Title: At3g54290 (At3g54290) in Arabidopsis thaliana [AT3G54290]

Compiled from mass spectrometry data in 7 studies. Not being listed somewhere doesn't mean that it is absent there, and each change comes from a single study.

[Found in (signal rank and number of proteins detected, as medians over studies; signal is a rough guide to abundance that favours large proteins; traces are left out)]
- seedling  rank 3100 of 6800 (1 study)
- root  rank 4800 of 7600 (3 studies, 2900 to 5500)
- seed  rank 5400 of 7800 (1 study)

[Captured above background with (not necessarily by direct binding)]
- CASP1-TurboID vs cytosolic TurboID [streptavidin pull-downs from roots of Arabidopsis thaliana seedlings fed biotin]: 17x (n=3)

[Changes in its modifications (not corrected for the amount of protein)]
- K23 ubiquitination (K-ε-GG) (AT3G54290): dexamethasone (10 µM, 6 h, VND7 induction) vs mock, in VND7-VP16-GR line [10-day-old Arabidopsis thaliana seedlings]: 1.9x higher (n=4)
- K89 ubiquitination (K-ε-GG) (AT3G54290): dexamethasone (10 µM, 6 h, VND7 induction) vs mock, in VND7-VP16-GR line [10-day-old Arabidopsis thaliana seedlings]: 1.5x higher (n=4)